## Chromosome 19 open reading frame 53 (C19orf53), Sus scrofa [ENSSSCP00000014626]

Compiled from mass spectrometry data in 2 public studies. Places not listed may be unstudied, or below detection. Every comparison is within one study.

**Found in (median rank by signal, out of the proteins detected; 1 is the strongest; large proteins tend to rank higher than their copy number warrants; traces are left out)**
- duodenum | #1500 of 3500 (1 study)
- jejunum | #2000 of 3500 (1 study)
- right ventricle | #3400 of 5000 (1 study)
- left ventricle | #3500 of 5000 (1 study)